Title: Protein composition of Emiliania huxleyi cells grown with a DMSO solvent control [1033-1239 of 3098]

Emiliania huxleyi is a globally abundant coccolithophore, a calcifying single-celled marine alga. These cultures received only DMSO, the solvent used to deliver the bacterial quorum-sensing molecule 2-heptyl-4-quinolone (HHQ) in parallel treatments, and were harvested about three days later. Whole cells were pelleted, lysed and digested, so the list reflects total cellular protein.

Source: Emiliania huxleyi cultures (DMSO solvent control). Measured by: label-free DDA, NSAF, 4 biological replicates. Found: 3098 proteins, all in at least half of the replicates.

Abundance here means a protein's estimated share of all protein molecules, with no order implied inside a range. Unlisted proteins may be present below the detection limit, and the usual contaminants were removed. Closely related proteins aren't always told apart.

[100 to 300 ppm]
gene,protein_id,protein
A0A0D3I0J9,A0A0D3I0J9,AMP-dependent synthetase/ligase domain-containing protein
A0A0D3I8M7,A0A0D3I8M7,Protein kinase domain-containing protein
A0A0D3JT32,A0A0D3JT32,RRM domain-containing protein
AP1S,A0A0M5K5F7,AP complex subunit sigma
CAM1,R1ELQ2,Calmodulin
COPA1-1,R1BBF2,Coatomer subunit alpha
COPB2-1,R1ES53,Coatomer subunit beta_
DHPR,R1CNY0,Dihydrodipicolinate reductase
EMIHUDRAFT_111046,R1DIF5,Peptidylprolyl isomerase
EMIHUDRAFT_116827,R1E5N0,Cysteinyl-tRNA ligase anticodon binding domain-containing protein
EMIHUDRAFT_117236,R1EKD3,RRM domain-containing protein
EMIHUDRAFT_117742,R1CCM6,ABC transporter domain-containing protein
EMIHUDRAFT_120325,R1BPC2,Uncharacterized protein
EMIHUDRAFT_121403,R1D4P7,Sm protein B
EMIHUDRAFT_121729,R1CZ51,Uncharacterized protein
EMIHUDRAFT_122259,R1FRJ0,AMP-dependent synthetase/ligase domain-containing protein
EMIHUDRAFT_123375,R1ELS6,Methyltransferase domain-containing protein
EMIHUDRAFT_198402,R1BCT9,Glutamate-5-semialdehyde dehydrogenase
EMIHUDRAFT_200144,R1FV97,Uncharacterized protein
EMIHUDRAFT_202829,R1D9P6,Uncharacterized protein
EMIHUDRAFT_204278,R1F594,Myb-like domain-containing protein
EMIHUDRAFT_205373,R1EI59,Uncharacterized protein
EMIHUDRAFT_208172,R1CEB5,tRNA-binding domain-containing protein
EMIHUDRAFT_214612,R1DKC7,UV excision repair protein RAD23
EMIHUDRAFT_215249,R1BMQ3,Uncharacterized protein
EMIHUDRAFT_216187,R1BJL4,peptide-methionine (S)-S-oxide reductase
EMIHUDRAFT_216700,R1BHM3,HMG box domain-containing protein
EMIHUDRAFT_218312,R1DA41,Uncharacterized protein
EMIHUDRAFT_219663,R1B8I2,Phosphoglycolate phosphatase
EMIHUDRAFT_221723,R1CZE3,Nucleolar protein 10
EMIHUDRAFT_222692,R1G408,GST C-terminal domain-containing protein
EMIHUDRAFT_231170,R1F972,RRM domain-containing protein
EMIHUDRAFT_237289,R1ESV3,Uncharacterized protein
EMIHUDRAFT_237584,R1CSF2,SOUL heme-binding protein
EMIHUDRAFT_237844,R1CQM7,Protein transport protein Sec61 subunit beta
EMIHUDRAFT_247661,R1BQN8,Cytosol aminopeptidase domain-containing protein
EMIHUDRAFT_252747,R1DGZ3,WH2 domain-containing protein
EMIHUDRAFT_252918,R1FFW2,3-hydroxyisobutyrate dehydrogenase
EMIHUDRAFT_257178,R1BQC1,Ubiquitin-like domain-containing protein
EMIHUDRAFT_260295,R1FLZ3,Phosphoribosylformylglycinamidine synthase N-terminal domain-containing protein
EMIHUDRAFT_309009,R1G5N2,NADH-ubiquinone oxidoreductase B18 subunit
EMIHUDRAFT_309752,R1EU39,STI1 domain-containing protein
EMIHUDRAFT_315400,R1EPF2,Carboxyl-terminal processing protease
EMIHUDRAFT_315812,R1EF24,Translation initiation factor 3 C-terminal domain-containing protein
EMIHUDRAFT_316256,R1ECU1,Uncharacterized protein
EMIHUDRAFT_316584,R1E3Q2,Plastid lipid-associated protein/fibrillin conserved domain-containing protein
EMIHUDRAFT_349345,R1E314,Uncharacterized protein
EMIHUDRAFT_350646,R1BIB0,Signal recognition particle SRP54 subunit M-domain domain-containing protein
EMIHUDRAFT_350745,R1BBH4,rRNA 2'-O-methyltransferase fibrillarin
EMIHUDRAFT_351316,R1FQI6,Uncharacterized protein
EMIHUDRAFT_352479,R1CLW3,tRNA-binding domain-containing protein
EMIHUDRAFT_355587,R1ED69,Uncharacterized protein
EMIHUDRAFT_355962,R1DYU5,AAA+ ATPase domain-containing protein
EMIHUDRAFT_355993,R1DQK3,Prefoldin subunit 2
EMIHUDRAFT_356835,R1DSN5,Uncharacterized protein
EMIHUDRAFT_356837,R1DYL0,Uncharacterized protein
EMIHUDRAFT_356962,R1DXV9,Glycylpeptide N-tetradecanoyltransferase
EMIHUDRAFT_362686,R1FKU3,RRM domain-containing protein
EMIHUDRAFT_363787,R1DE92,Uncharacterized protein
EMIHUDRAFT_363991,R1B540,Uncharacterized protein
EMIHUDRAFT_364165,R1DC59,Uncharacterized protein
EMIHUDRAFT_365588,R1ETI3,Nucleoside diphosphate kinase
EMIHUDRAFT_368184,R1CK84,Uncharacterized protein
EMIHUDRAFT_413706,R1BXC0,SGNH hydrolase-type esterase domain-containing protein
EMIHUDRAFT_413904,R1BZZ1,Methylenetetrahydrofolate dehydrogenase
EMIHUDRAFT_414266,R1DGW7,MPN domain-containing protein
EMIHUDRAFT_414497,R1E8Z7,Malate dehydrogenase
EMIHUDRAFT_415062,R1F8P8,"Succinate dehydrogenase [ubiquinone] iron-sulfur subunit, mitochondrial"
EMIHUDRAFT_415523,R1F3A0,3-oxoacyl-synthase
EMIHUDRAFT_415549,R1F3N2,PCI domain-containing protein
EMIHUDRAFT_416502,R1BRX2,DNAJ domain-containing protein
EMIHUDRAFT_417253,R1B4G1,Membrane insertase YidC/Oxa/ALB C-terminal domain-containing protein
EMIHUDRAFT_417371,R1DY66,Thioredoxin
EMIHUDRAFT_418314,R1EX98,Sugar phosphate transporter domain-containing protein
EMIHUDRAFT_419792,R1BM81,Uncharacterized protein
EMIHUDRAFT_421620,R1EI69,Uncharacterized protein
EMIHUDRAFT_421960,R1E092,3-isopropylmalate dehydratase
EMIHUDRAFT_422149,R1DUR0,RNA helicase
EMIHUDRAFT_424794,R1CBX8,Uncharacterized protein
EMIHUDRAFT_424864,R1E7V0,Phospholipid scramblase
EMIHUDRAFT_426543,R1DFC1,Putative Lysyl-tRNA synthetase
EMIHUDRAFT_428226,R1BHK1,Peptidase M16
EMIHUDRAFT_429040,R1FQ80,Acetyl-CoA acetyltransferase
EMIHUDRAFT_429118,R1FDM8,RNA helicase
EMIHUDRAFT_429140,R1DM52,UMP-CMP kinase
EMIHUDRAFT_429671,R1D9N5,E2 ubiquitin-conjugating enzyme
EMIHUDRAFT_430491,R1CHR5,C-methyltransferase domain-containing protein
EMIHUDRAFT_431018,R1BYC9,Uncharacterized protein
EMIHUDRAFT_433098,R1EK63,Elongation of fatty acids protein
EMIHUDRAFT_433126,R1B6S9,WH2 domain-containing protein
EMIHUDRAFT_433445,R1DVY4,Costars domain-containing protein
EMIHUDRAFT_433710,R1FCS2,Uncharacterized protein
EMIHUDRAFT_433989,R1DDQ7,Electron carrier/ protein disulfide oxidoreductase
EMIHUDRAFT_434360,R1D7Y9,Uncharacterized protein
EMIHUDRAFT_435200,R1EGH0,Putative nitric oxide dioxygenase
EMIHUDRAFT_435279,R1EQ84,Uncharacterized protein
EMIHUDRAFT_435430,R1CPU3,C2 domain-containing protein
EMIHUDRAFT_435860,R1EC27,Uncharacterized protein
EMIHUDRAFT_435908,R1CC51,Histidyl-tRNA synthetase
EMIHUDRAFT_436342,R1C5M1,FCP1 homology domain-containing protein
EMIHUDRAFT_438145,R1BHW6,VWFA domain-containing protein
EMIHUDRAFT_438321,R1D180,Glucosamine/galactosamine-6-phosphate isomerase domain-containing protein
EMIHUDRAFT_438506,R1CZ95,Glutathione S-transferase
EMIHUDRAFT_438678,R1BB95,Phytanoyl-CoA dioxygenase
EMIHUDRAFT_438994,R1CS45,Uncharacterized protein
EMIHUDRAFT_439151,R1CQH2,glutathione transferase
EMIHUDRAFT_439544,R1FY51,Uncharacterized protein
EMIHUDRAFT_439634,R1G401,Sulfotransferase domain-containing protein
EMIHUDRAFT_440664,R1FJS4,Dihydrolipoamide acetyltransferase
EMIHUDRAFT_440687,R1DMF4,ShKT domain-containing protein
EMIHUDRAFT_441029,R1FHT1,RRM domain-containing protein
EMIHUDRAFT_441164,R1DIM4,peptidylprolyl isomerase
EMIHUDRAFT_441352,R1F562,phenylalanine--tRNA ligase
EMIHUDRAFT_441846,R1DCH3,Uncharacterized protein
EMIHUDRAFT_441963,R1FGE8,ribulose-phosphate 3-epimerase
EMIHUDRAFT_443003,R1DW98,Cullin family profile domain-containing protein
EMIHUDRAFT_443163,R1CWT1,Uncharacterized protein
EMIHUDRAFT_443432,R1EHY5,Proteasome subunit beta type
EMIHUDRAFT_443662,R1CRQ4,ShKT domain-containing protein
EMIHUDRAFT_443792,R1EP76,Electron carrier/ protein disulfide oxidoreductase
EMIHUDRAFT_444320,R1EGG2,GrpE protein homolog
EMIHUDRAFT_444335,R1E5F0,Uncharacterized protein
EMIHUDRAFT_444500,R1EKB8,AAA+ ATPase domain-containing protein
EMIHUDRAFT_446067,R1DAX5,Proteasome subunit beta type
EMIHUDRAFT_446353,R1D1G0,Sulfotransferase domain-containing protein
EMIHUDRAFT_446613,R1D1U8,ABM domain-containing protein
EMIHUDRAFT_447079,R1F545,Uncharacterized protein
EMIHUDRAFT_447089,R1DDM0,Uncharacterized protein
EMIHUDRAFT_447400,R1E2G0,peptidylprolyl isomerase
EMIHUDRAFT_448189,R1BX24,Ubiquitin-like domain-containing protein
EMIHUDRAFT_448202,R1DJU9,Peptidoglycan binding-like domain-containing protein
EMIHUDRAFT_448597,R1B7T2,Malate dehydrogenase
EMIHUDRAFT_448665,R1B771,Threonine-tRNA ligase
EMIHUDRAFT_449431,R1DCI1,Lsm14-like N-terminal domain-containing protein
EMIHUDRAFT_44977,R1DVU8,T-complex protein 1 subunit gamma
EMIHUDRAFT_450646,R1EBJ3,Uncharacterized protein
EMIHUDRAFT_451313,R1C5C2,SAM domain-containing protein
EMIHUDRAFT_452451,R1BNW8,Uncharacterized protein
EMIHUDRAFT_452526,R1DK02,Small nuclear ribonucleoprotein Sm D1
EMIHUDRAFT_452937,R1D367,Plastid lipid-associated protein/fibrillin conserved domain-containing protein
EMIHUDRAFT_452958,R1BI48,Tudor domain-containing protein
EMIHUDRAFT_453108,R1DBZ4,very-long-chain (3R)-3-hydroxyacyl-CoA dehydratase
EMIHUDRAFT_453760,R1CRA5,AAA+ ATPase domain-containing protein
EMIHUDRAFT_454547,R1FIM6,START domain-containing protein
EMIHUDRAFT_454785,R1FW97,Uncharacterized protein
EMIHUDRAFT_454816,R1FEZ4,Uncharacterized protein
EMIHUDRAFT_454930,R1FUT0,DP-N-acetylglucosamine pyrophosphorylase
EMIHUDRAFT_455163,R1FKS7,threonine ammonia-lyase
EMIHUDRAFT_455268,R1DJS3,Uncharacterized protein
EMIHUDRAFT_456186,R1DAG5,Uncharacterized protein
EMIHUDRAFT_457256,R1CW90,START domain-containing protein
EMIHUDRAFT_457292,R1EJD8,PCI domain-containing protein
EMIHUDRAFT_458132,R1ENV8,EF-hand domain-containing protein
EMIHUDRAFT_458298,R1EFT0,Adenylosuccinate lyase PurB C-terminal domain-containing protein
EMIHUDRAFT_460669,R1DBR7,Nucleoplasmin-like domain-containing protein
EMIHUDRAFT_461839,R1BBK2,Alcohol dehydrogenase-like N-terminal domain-containing protein
EMIHUDRAFT_461970,R1FNB2,Uncharacterized protein
EMIHUDRAFT_462265,R1FGC6,leucine--tRNA ligase
EMIHUDRAFT_462358,R1DML5,Uncharacterized protein
EMIHUDRAFT_462793,R1F6M8,FAD-binding domain-containing protein
EMIHUDRAFT_462938,R1D4Y8,Putative threonine synthase
EMIHUDRAFT_462980,R1F7I3,Putative methylenetetrahydrofolate dehydrogenase
EMIHUDRAFT_463324,R1ETU1,T-complex protein 1 subunit delta
EMIHUDRAFT_464026,R1EFA9,26S proteasome non-ATPase regulatory subunit 2 homolog
EMIHUDRAFT_465547,R1DCS9,ATP-dependent Clp protease proteolytic subunit
EMIHUDRAFT_465551,R1BH44,Acetoacetyl-CoA synthetase
EMIHUDRAFT_466248,R1B3W2,ABC transporter domain-containing protein
EMIHUDRAFT_466878,R1DT79,Letm1 RBD domain-containing protein
EMIHUDRAFT_466893,R1FXV3,Protein translocase subunit SecA
EMIHUDRAFT_467456,R1FNX3,Uncharacterized protein
EMIHUDRAFT_467616,R1F6E5,Uncharacterized protein
EMIHUDRAFT_467973,R1FAV3,E1 ubiquitin-activating enzyme
EMIHUDRAFT_469845,R1CFG1,26S proteasome non-ATPase regulatory subunit 2 homolog
EMIHUDRAFT_48968,R1BL76,tRNA-binding domain-containing protein
EMIHUDRAFT_49271,R1F2Z6,K Homology domain-containing protein
EMIHUDRAFT_49307,R1DGA5,Helicase C-terminal domain-containing protein
EMIHUDRAFT_49848,R1CZH8,Signal recognition particle 9 kDa protein
EMIHUDRAFT_51173,R1BWM0,Eukaryotic translation initiation factor 3 subunit B
EMIHUDRAFT_51239,R1DD43,H+-translocating pyrophosphatase
EMIHUDRAFT_522053,R1D0R5,Cation-transporting P-type ATPase N-terminal domain-containing protein
EMIHUDRAFT_558042,R1ENE1,"Glycosyltransferase, family 20"
EMIHUDRAFT_558363,R1FYD3,Coatomer subunit gamma
EMIHUDRAFT_56777,R1D907,Phospholipase/carboxylesterase/thioesterase domain-containing protein
EMIHUDRAFT_59400,R1ESA6,Thioredoxin domain-containing protein
EMIHUDRAFT_60602,R1CVC6,EF-hand domain-containing protein
EMIHUDRAFT_63012,R1DMS8,RRM domain-containing protein
EMIHUDRAFT_64203,R1D0Q9,Putative valyl-tRNA synthetase
EMIHUDRAFT_64403,R1EKR4,Obg-like ATPase 1
EMIHUDRAFT_65763,R1C5N9,valine--tRNA ligase
EMIHUDRAFT_65928,R1C5G4,Peptidyl-prolyl cis-trans isomerase
EMIHUDRAFT_69198,R1B4C7,S1 motif domain-containing protein
EMIHUDRAFT_70641,R1DNW9,Protein RER1
EMIHUDRAFT_72853,R1D1D5,asparagine synthase (glutamine-hydrolyzing)
EMIHUDRAFT_73074,R1CZV8,Serine-tRNA ligase
EMIHUDRAFT_73959,R1CQJ8,CTP synthase
EMIHUDRAFT_95376,R1EIB5,PsbP C-terminal domain-containing protein
EMIHUDRAFT_95543,R1CJA6,Uncharacterized protein
NAR3,R1B4P7,Putative formate/nitrite transporter
petB,Q4G3F8,Cytochrome b6
petD,Q4G3F7,Cytochrome b6-f complex subunit 4
Rab18,R1D4T2,"Rab18, rab family GTPase"
Rab1c,R1FMT1,Ras-related protein
RME1A-1,R1EYW4,"RME1A, RME-1/EHD family protein"
VPS26,R1FV98,Vacuolar protein sorting protein 26
VPS32,R1DXH6,Vacuolar protein sorting protein 32
ycf3,Q4G394,Photosystem I assembly protein Ycf3
ycf4,Q4G3A9,Photosystem I assembly protein Ycf4